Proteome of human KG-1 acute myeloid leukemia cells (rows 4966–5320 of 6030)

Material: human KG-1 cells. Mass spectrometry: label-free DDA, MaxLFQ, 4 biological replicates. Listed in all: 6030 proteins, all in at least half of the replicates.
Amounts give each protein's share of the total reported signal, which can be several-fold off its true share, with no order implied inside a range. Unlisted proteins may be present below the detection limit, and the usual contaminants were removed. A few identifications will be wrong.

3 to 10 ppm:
- A6NP81
- ABL2, Tyrosine-protein kinase ABL2
- ACAD10, Acyl-CoA dehydrogenase family member 10
- ACBD5, Acyl-CoA-binding domain-containing protein 5
- ACO1, Cytoplasmic aconitate hydratase
- ADCK5, Uncharacterized aarF domain-containing protein kinase 5
- AIG1, Androgen-induced gene 1 protein
- ALAD, Delta-aminolevulinic acid dehydratase
- ALAS1, 5-aminolevulinate synthase, non-specific, mitochondrial
- ALG11, GDP-Man:Man(3)GlcNAc(2)-PP-Dol alpha-1,2-mannosyltransferase
- ALG3, Dol-P-Man:Man(5)GlcNAc(2)-PP-Dol alpha-1,3-mannosyltransferase
- ANKRD52, Serine/threonine-protein phosphatase 6 regulatory ankyrin repeat subunit C
- ANXA4, Annexin A4
- AP5Z1, AP-5 complex subunit zeta-1
- APOBEC3D, DNA dC->dU-editing enzyme APOBEC-3D
- APOOL, MICOS complex subunit MIC27
- ARHGAP27, Rho GTPase-activating protein 27
- ARHGEF40, Rho guanine nucleotide exchange factor 40
- ARID4A, AT-rich interactive domain-containing protein 4A
- ARK2N, Protein ARK2N
- ARL6IP6, ADP-ribosylation factor-like protein 6-interacting protein 6
- ARMH3, Armadillo-like helical domain-containing protein 3
- ASAH1, Acid ceramidase
- ATAD5, ATPase family AAA domain-containing protein 5
- ATF2, Cyclic AMP-dependent transcription factor ATF-2
- ATF6B, Cyclic AMP-dependent transcription factor ATF-6 beta
- ATG13, Autophagy-related protein 13
- ATG16L1, Autophagy-related protein 16-1
- ATG2B, Autophagy-related protein 2 homolog B
- ATG9A, Autophagy-related protein 9A
- ATP1A3, Sodium/potassium-transporting ATPase subunit alpha-3
- ATPAF2, ATP synthase mitochondrial F1 complex assembly factor 2
- AVL9, Late secretory pathway protein AVL9 homolog
- B3GNT2, N-acetyllactosaminide beta-1,3-N-acetylglucosaminyltransferase 2
- BCL11A, BCL11 transcription factor A
- BCL7A, B-cell CLL/lymphoma 7 protein family member A
- BCL7B, B-cell CLL/lymphoma 7 protein family member B
- BET1L, BET1-like protein
- BLOC1S1, Biogenesis of lysosome-related organelles complex 1 subunit 1
- BLOC1S4, Biogenesis of lysosome-related organelles complex 1 subunit 4
- BNIP2, BCL2/adenovirus E1B 19 kDa protein-interacting protein 2
- BRCA1, Breast cancer type 1 susceptibility protein
- BRD9, Bromodomain-containing protein 9
- BSDC1, BSD domain-containing protein 1
- C18orf21, UPF0711 protein C18orf21
- C19orf47, Uncharacterized protein C19orf47
- C1orf21, Uncharacterized protein C1orf21
- C1orf52, UPF0690 protein C1orf52
- C3orf38, Uncharacterized protein C3orf38
- C5orf22, UPF0489 protein C5orf22
- CACUL1, CDK2-associated and cullin domain-containing protein 1
- CAMK1, Calcium/calmodulin-dependent protein kinase type 1
- CANT1, Soluble calcium-activated nucleotidase 1
- CASP10, Caspase-10
- CBX8, Chromobox protein homolog 8
- CC2D1B, Coiled-coil and C2 domain-containing protein 1B
- CCDC91, Coiled-coil domain-containing protein 91
- CCPG1, Cell cycle progression protein 1
- CD226, CD226 antigen
- CDCA2, Cell division cycle-associated protein 2
- CDKN2AIPNL, CDKN2AIP N-terminal-like protein
- CERS4, Ceramide synthase 4
- CETN2, Centrin-2
- CHAC2, Glutathione-specific gamma-glutamylcyclotransferase 2
- CHPF2, Chondroitin sulfate glucuronyltransferase
- CLGN, Calmegin
- CLK1, Dual specificity protein kinase CLK1
- CLN3, Battenin
- CLN5, Bis(monoacylglycero)phosphate synthase CLN5
- CNOT8, CCR4-NOT transcription complex subunit 8
- COG8, Conserved oligomeric Golgi complex subunit 8
- COMMD6, COMM domain-containing protein 6
- COMMD7, COMM domain-containing protein 7
- COQ3, Ubiquinone biosynthesis O-methyltransferase, mitochondrial
- COX19, Cytochrome c oxidase assembly protein COX19
- CRYL1, Lambda-crystallin homolog
- CSNK1G2, Casein kinase I isoform gamma-2
- CUEDC2, CUE domain-containing protein 2
- CYB5A, Cytochrome b5
- CYRIA, CYFIP-related Rac1 interactor A
- DCAF11, DDB1- and CUL4-associated factor 11
- DDX11, ATP-dependent DNA helicase DDX11
- DENND10/DENND10P1, DENN domain-containing protein 10
- DENND4B, DENN domain-containing protein 4B
- DERPC, Decreased expression in renal and prostate cancer protein
- DMAC2L, ATP synthase subunit s, mitochondrial
- DNAJC12, DnaJ homolog subfamily C member 12
- DPH6, Diphthine--ammonia ligase
- DVL2, Segment polarity protein dishevelled homolog DVL-2
- ECE2, Endothelin-converting enzyme 2
- EIF4EBP2, Eukaryotic translation initiation factor 4E-binding protein 2
- EMC4, ER membrane protein complex subunit 4
- EPC1, Enhancer of polycomb homolog 1
- EPHX1, Epoxide hydrolase 1
- ERF, ETS domain-containing transcription factor ERF
- ERGIC2, Endoplasmic reticulum-Golgi intermediate compartment protein 2
- ESS2, Splicing factor ESS-2 homolog
- EXD2, Exonuclease 3'-5' domain-containing protein 2
- F8A1, 40-kDa huntingtin-associated protein
- FAAP100, Fanconi anemia core complex-associated protein 100
- FAM133B/FAM133A, Protein FAM133B
- FAM234A, Protein FAM234A
- FAM3A, Protein FAM3A
- FAR2, Fatty acyl-CoA reductase 2
- FBN2, Fibrillin-2
- FBXL20, F-box/LRR-repeat protein 20
- FBXW11, F-box/WD repeat-containing protein 11
- FIGNL1, Fidgetin-like protein 1
- FMNL2, Formin-like protein 2
- FRMD8, FERM domain-containing protein 8
- GALNT14, Polypeptide N-acetylgalactosaminyltransferase 14
- GAN, Gigaxonin
- GCC1, GRIP and coiled-coil domain-containing protein 1
- GMEB1, Glucocorticoid modulatory element-binding protein 1
- GMNN, Geminin
- GNG7, Guanine nucleotide-binding protein G(I)/G(S)/G(O) subunit gamma-7
- GOLM2, Protein GOLM2
- GOSR2, Golgi SNAP receptor complex member 2
- GPATCH1, G patch domain-containing protein 1
- GPR107, Protein GPR107
- GRAMD4, GRAM domain-containing protein 4
- GSTZ1, Maleylacetoacetate isomerase
- GTF3C6, General transcription factor 3C polypeptide 6
- GUF1, Translation factor GUF1, mitochondrial
- GXYLT1, Glucoside xylosyltransferase 1
- HAUS5, HAUS augmin-like complex subunit 5
- HBQ1, Hemoglobin subunit theta-1
- HDDC3, Guanosine-3',5'-bis(diphosphate) 3'-pyrophosphohydrolase MESH1
- HENMT1, Small RNA 2'-O-methyltransferase
- HGSNAT, Heparan-alpha-glucosaminide N-acetyltransferase
- HIF1AN, Hypoxia-inducible factor 1-alpha inhibitor
- HIRA, Protein HIRA
- HLTF, Helicase-like transcription factor
- HMGN5, High mobility group nucleosome-binding domain-containing protein 5
- HMOX1, Heme oxygenase 1
- HOXA10, Homeobox protein Hox-A10
- HSCB, Iron-sulfur cluster co-chaperone protein HscB
- HSDL1, Inactive hydroxysteroid dehydrogenase-like protein 1
- IAH1, Isoamyl acetate-hydrolyzing esterase 1 homolog
- IFI30, Gamma-interferon-inducible lysosomal thiol reductase
- IL1RN, Interleukin-1 receptor antagonist protein
- ING1, Inhibitor of growth protein 1
- IPO13, Importin-13
- IQSEC1, IQ motif and SEC7 domain-containing protein 1
- IRAK1, Interleukin-1 receptor-associated kinase 1
- IRS2, Insulin receptor substrate 2
- ITGB7, Integrin beta-7
- ITM2C, Integral membrane protein 2C
- ITPRID2, Protein ITPRID2
- JMJD1C, Probable JmjC domain-containing histone demethylation protein 2C
- JUND, Transcription factor JunD
- KANSL1, KAT8 regulatory NSL complex subunit 1
- KCTD15, BTB/POZ domain-containing protein KCTD15
- KCTD5, BTB/POZ domain-containing protein KCTD5
- KDM1B, Lysine-specific histone demethylase 2
- KDM4A, Lysine-specific demethylase 4A
- KIDINS220, Kinase D-interacting substrate of 220 kDa
- KIF18B, Kinesin-like protein KIF18B
- KLF16, Krueppel-like factor 16
- KMT2B, Histone-lysine N-methyltransferase 2B
- LAMTOR2, Ragulator complex protein LAMTOR2
- LIN28B, Protein lin-28 homolog B
- LPCAT4, Lysophospholipid acyltransferase LPCAT4
- LRCH1, Leucine-rich repeat and calponin homology domain-containing protein 1
- LRRC14, Leucine-rich repeat-containing protein 14
- LYRM4, LYR motif-containing protein 4
- MAFG, Transcription factor MafG
- MAN1A2, Mannosyl-oligosaccharide 1,2-alpha-mannosidase IB
- MAN2A2, Alpha-mannosidase 2x
- MAP3K4, Mitogen-activated protein kinase kinase kinase 4
- MAP4K1, Mitogen-activated protein kinase kinase kinase kinase 1
- MAP4K5, Mitogen-activated protein kinase kinase kinase kinase 5
- MAPK8/MAPK10, Mitogen-activated protein kinase 8
- MAU2, MAU2 chromatid cohesion factor homolog
- MBOAT2, Membrane-bound glycerophospholipid O-acyltransferase 2
- MCEE, Methylmalonyl-CoA epimerase, mitochondrial
- MCRS1, Microspherule protein 1
- MED9, Mediator of RNA polymerase II transcription subunit 9
- MEST, Mesoderm-specific transcript homolog protein
- METTL5, rRNA N(6)-adenosine-methyltransferase METTL5
- MFN1, Mitofusin-1
- MFSD1, Lysosomal dipeptide transporter MFSD1
- MGRN1, E3 ubiquitin-protein ligase MGRN1
- MICALL1, MICAL-like protein 1
- MKNK1, MAP kinase-interacting serine/threonine-protein kinase 1
- MLLT11, Protein AF1q
- MOB2, MOB kinase activator 2
- MOCS3, Adenylyltransferase and sulfurtransferase MOCS3
- MON1A, Vacuolar fusion protein MON1 homolog A
- MOSPD2, Motile sperm domain-containing protein 2
- MRPL33, Large ribosomal subunit protein bL33m
- MRS2, Magnesium transporter MRS2 homolog, mitochondrial
- MRTFA, Myocardin-related transcription factor A
- MSL2, E3 ubiquitin-protein ligase MSL2
- MTERF3, Transcription termination factor 3, mitochondrial
- MTFR2, Mitochondrial fission regulator 2
- MTO1, 5-taurinomethyluridine-[tRNA] synthase subunit MTO1, mitochondrial
- MTRR, Methionine synthase reductase
- MTX3, Metaxin-3
- MVB12A, Multivesicular body subunit 12A
- NAA30, N-alpha-acetyltransferase 30
- NAAA, N-acylethanolamine-hydrolyzing acid amidase
- NADK, NAD kinase
- NAPRT, Nicotinate phosphoribosyltransferase
- NCBP2AS2, Protein NCBP2AS2
- NCK2, Cytoplasmic protein NCK2
- NCOA7, Nuclear receptor coactivator 7
- NFXL1, NF-X1-type zinc finger protein NFXL1
- NFYB, Nuclear transcription factor Y subunit beta
- NLRX1, NLR family member X1
- NME3, Nucleoside diphosphate kinase 3
- NMT2, Glycylpeptide N-tetradecanoyltransferase 2
- NOMO1, BOS complex subunit NOMO1
- NOTCH2, Neurogenic locus notch homolog protein 2
- NPEPL1, Probable aminopeptidase NPEPL1
- NRAS, GTPase NRas
- NRF1, Nuclear respiratory factor 1
- NUBPL, Iron-sulfur cluster transfer protein NUBPL
- NUDT3, Diphosphoinositol polyphosphate phosphohydrolase 1
- OAS3, 2'-5'-oligoadenylate synthase 3
- OCIAD2, OCIA domain-containing protein 2
- OMA1, Metalloendopeptidase OMA1, mitochondrial
- ORC6, Origin recognition complex subunit 6
- OXNAD1, Oxidoreductase NAD-binding domain-containing protein 1
- PACC1, Proton-activated chloride channel
- PACS1, Phosphofurin acidic cluster sorting protein 1
- PAPOLG, Poly(A) polymerase gamma
- PARG, Poly(ADP-ribose) glycohydrolase
- PARL, Presenilin-associated rhomboid-like protein, mitochondrial
- PARS2, Probable proline--tRNA ligase, mitochondrial
- PASK, PAS domain-containing serine/threonine-protein kinase
- PDE6D, Retinal rod rhodopsin-sensitive cGMP 3',5'-cyclic phosphodiesterase subunit delta
- PDF, Peptide deformylase, mitochondrial
- PDSS2, All trans-polyprenyl-diphosphate synthase PDSS2
- PEX6, Peroxisomal ATPase PEX6
- PFKFB3, 6-phosphofructo-2-kinase/fructose-2,6-bisphosphatase 3
- PIGU, GPI-anchor transamidase component PIGU
- PIP4K2C, Phosphatidylinositol 5-phosphate 4-kinase type-2 gamma
- PLD4, 5'-3' exonuclease PLD4
- PNPLA2, Patatin-like phospholipase domain-containing protein 2
- PODXL, Podocalyxin
- POLE2, DNA polymerase epsilon subunit 2
- POLR3F, DNA-directed RNA polymerase III subunit RPC6
- PPCDC, Phosphopantothenoylcysteine decarboxylase
- PRKRIP1, PRKR-interacting protein 1
- PSMG3, Proteasome assembly chaperone 3
- PSMG4, Proteasome assembly chaperone 4
- PUS10, tRNA pseudouridine synthase Pus10
- PUSL1, tRNA pseudouridine synthase-like 1
- RAB24, Ras-related protein Rab-24
- RAB37, Ras-related protein Rab-37
- RAB4B, Ras-related protein Rab-4B
- RAI1, Retinoic acid-induced protein 1
- RANBP10, Ran-binding protein 10
- RANBP6, Ran-binding protein 6
- RASSF5, Ras association domain-containing protein 5
- RAVER2, Ribonucleoprotein PTB-binding 2
- RBM45, RNA-binding protein 45
- RBPJ, Recombining binding protein suppressor of hairless
- RELCH, RAB11-binding protein RELCH
- RFX5, DNA-binding protein RFX5
- RNF169, E3 ubiquitin-protein ligase RNF169
- RNF170, E3 ubiquitin-protein ligase RNF170
- RNF220, E3 ubiquitin-protein ligase RNF220
- RNF5, E3 ubiquitin-protein ligase RNF5
- RPAP2, Putative RNA polymerase II subunit B1 CTD phosphatase RPAP2
- RPP21, Ribonuclease P protein subunit p21
- RRAS2, Ras-related protein R-Ras2
- RTN4IP1, NAD(P)H oxidoreductase RTN4IP1, mitochondrial
- RUSF1, RUS family member 1
- RXRA, Retinoic acid receptor RXR-alpha
- SAC3D1, SAC3 domain-containing protein 1
- SBF1, Myotubularin-related protein 5
- SEC11C, Signal peptidase complex catalytic subunit SEC11C
- SERINC3, Serine incorporator 3
- SESN1, Sestrin-1
- SGTB, Small glutamine-rich tetratricopeptide repeat-containing protein beta
- SIKE1, Suppressor of IKBKE 1
- SIRT3, NAD-dependent protein deacetylase sirtuin-3, mitochondrial
- SKP2, S-phase kinase-associated protein 2
- SLAIN2, SLAIN motif-containing protein 2
- SLC25A10, Mitochondrial dicarboxylate carrier
- SLC39A8, Metal cation symporter ZIP8
- SLC7A6, Y+L amino acid transporter 2
- SMPDL3B, Acid sphingomyelinase-like phosphodiesterase 3b
- SPG11, Spatacsin
- SRA1, Steroid receptor RNA activator 1
- SRGN, Serglycin
- SSNA1, Microtubule nucleation factor SSNA1
- STAP1, Signal-transducing adaptor protein 1
- STAT6, Signal transducer and activator of transcription 6
- SYNE2, Nesprin-2
- SYTL1, Synaptotagmin-like protein 1
- TAF8, Transcription initiation factor TFIID subunit 8
- TAOK1, Serine/threonine-protein kinase TAO1
- TAX1BP1, Tax1-binding protein 1
- TBC1D10A, TBC1 domain family member 10A
- TCAF1, TRPM8 channel-associated factor 1
- TDRD3, Tudor domain-containing protein 3
- THAP12, 52 kDa repressor of the inhibitor of the protein kinase
- THG1L, Probable tRNA(His) guanylyltransferase
- TIMM10B, Mitochondrial import inner membrane translocase subunit Tim10 B
- TMBIM6, Bax inhibitor 1
- TMEM245, Transmembrane protein 245
- TMEM259, Membralin
- TMEM263, Transmembrane protein 263
- TMEM9B, Transmembrane protein 9B
- TNFRSF4, Tumor necrosis factor receptor superfamily member 4
- TOM1, Target of Myb1 membrane trafficking protein
- TOP3A, DNA topoisomerase 3-alpha
- TRAPPC2L, Trafficking protein particle complex subunit 2-like protein
- TRAT1, T-cell receptor-associated transmembrane adapter 1
- TRIM13, E3 ubiquitin-protein ligase TRIM13
- TRIM47, E3 ubiquitin-protein ligase TRIM47
- TRMU, Mitochondrial tRNA-specific 2-thiouridylase 1
- TRPM2, Transient receptor potential cation channel subfamily M member 2
- TTC13, Tetratricopeptide repeat protein 13
- TTC33, Tetratricopeptide repeat protein 33
- TUBA8, Tubulin alpha-8 chain
- TUT4, Terminal uridylyltransferase 4
- TXNDC15, Thioredoxin domain-containing protein 15
- TYW1/TYW1B, S-adenosyl-L-methionine-dependent tRNA 4-demethylwyosine synthase TYW1
- UBAC1, Ubiquitin-associated domain-containing protein 1
- UBP1, Upstream-binding protein 1
- UBR3, E3 ubiquitin-protein ligase UBR3
- UNK, RING finger protein unkempt homolog
- USP1, Ubiquitin carboxyl-terminal hydrolase 1
- USP15, Ubiquitin carboxyl-terminal hydrolase 15
- USP37, Ubiquitin carboxyl-terminal hydrolase 37
- UXS1, UDP-glucuronic acid decarboxylase 1
- VAV2, Guanine nucleotide exchange factor VAV2
- VEZF1, Vascular endothelial zinc finger 1
- VGLL4, Transcription cofactor vestigial-like protein 4
- VPS26C, Vacuolar protein sorting-associated protein 26C
- VPS37B, Vacuolar protein sorting-associated protein 37B
- VTI1A, Vesicle transport through interaction with t-SNAREs homolog 1A
- WDCP, WD repeat and coiled-coil-containing protein
- WDR41, WD repeat-containing protein 41
- WDR73, Integrator complex assembly factor WDR73
- WWP2, NEDD4-like E3 ubiquitin-protein ligase WWP2
- XIAP, E3 ubiquitin-protein ligase XIAP
- ZBTB8OS, Protein archease
- ZBTB9, Zinc finger and BTB domain-containing protein 9
- ZCCHC9, Zinc finger CCHC domain-containing protein 9
- ZDHHC20, Palmitoyltransferase ZDHHC20
- ZDHHC5, Palmitoyltransferase ZDHHC5
- ZFPM1, Zinc finger protein ZFPM1
- ZFYVE16, Zinc finger FYVE domain-containing protein 16
- ZHX2, Zinc fingers and homeoboxes protein 2
- ZKSCAN8, Zinc finger protein with KRAB and SCAN domains 8
- ZNF460, Zinc finger protein 460
- ZNF48, Zinc finger protein 48
- ZNF579, Zinc finger protein 579
- ZNF761, Zinc finger protein 761
- ZNHIT3, Zinc finger HIT domain-containing protein 3